TG 16:0_37:3

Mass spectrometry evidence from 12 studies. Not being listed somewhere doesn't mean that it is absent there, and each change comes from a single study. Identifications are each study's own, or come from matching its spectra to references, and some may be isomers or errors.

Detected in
blood plasma (Homo sapiens) [3 studies]
blood serum (Homo sapiens) [1 study]
umbilical cord blood plasma (Homo sapiens) [1 study]
MCF-7 cells (Homo sapiens) [1 study]
T-47D cells (Homo sapiens) [1 study]
feces (Homo sapiens) [1 study]
A549 cells (Homo sapiens) [1 study]
bone marrow-derived macrophages (Mus musculus) [1 study]
blood plasma (Mus musculus) [1 study]
liver (Mus musculus) [1 study]
liver (Rattus norvegicus) [1 study]

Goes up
plasma of mice bearing WM3000 human melanoma xenografts; long-chain triglyceride ketogenic diet vs control diet: 1.7-fold (n=12)
bone marrow-derived macrophages from male C57BL/6J mice; acetylated LDL preload vs untreated: 11-fold (n=4)
bone marrow-derived macrophages from male C57BL/6J mice; TLR3 ligand (48 h) vs untreated: 15-fold (n=4)
bone marrow-derived macrophages from male C57BL/6J mice; TLR4 ligand (48 h) vs untreated: 15-fold (n=4)
bone marrow-derived macrophages from male C57BL/6J mice; TLR7 ligand (48 h) vs untreated: 2.1-fold (n=4); this study has 5 more such comparisons
bone marrow-derived macrophages differentiated in culture from C57BL/6J mice; TLR3 ligand (24 h) vs untreated: 4.2-fold (n=4)
bone marrow-derived macrophages differentiated in culture from C57BL/6J mice; TLR4 ligand (24 h) vs untreated: 2.3-fold (n=4)
bone marrow-derived macrophages differentiated in culture from C57BL/6J mice; TLR2 ligand (48 h) vs untreated: 1.9-fold (n=4)
bone marrow-derived macrophages differentiated in culture from C57BL/6J mice; TLR3 ligand (48 h) vs untreated: 18-fold (n=4); this study has 3 more such comparisons
bone marrow-derived macrophages from C57BL/6J mice; TLR2 ligand (48 h) vs untreated: 2.2-fold (n=4)
bone marrow-derived macrophages from C57BL/6J mice; TLR3 ligand (48 h) vs untreated: 30-fold (n=4)
bone marrow-derived macrophages from C57BL/6J mice; TLR4 ligand (48 h) vs untreated: 12-fold (n=4)
bone marrow-derived macrophages from C57BL/6J mice; TLR7 ligand (48 h) vs untreated: 10-fold (n=4); this study has 2 more such comparisons
bone marrow-derived macrophages from C57BL/6J mice, wild-type; interferon-gamma vs untreated: 3.5-fold (n=4)
bone marrow-derived macrophages from C57BL/6J mice, wild-type; TLR3 ligand vs untreated: 11-fold (n=4)
bone marrow-derived macrophages from C57BL/6J mice, wild-type; TLR4 ligand vs untreated: 5.8-fold (n=4)
bone marrow-derived macrophages from C57BL/6J mice, wild-type; TLR4 ligand plus interferon-gamma vs untreated: 9.7-fold (n=4); this study has 2 more such comparisons
human MCF-7 breast cancer cells; giredestrant (1 nM, 7 days) vs DMSO: 2.3-fold (n=4)
human MCF-7 breast cancer cells; palbociclib (200 nM, 7 days) vs DMSO: 1.9-fold (n=4)
human MCF-7 breast cancer cells; giredestrant plus palbociclib (7 days) vs DMSO: 5.5-fold (n=4)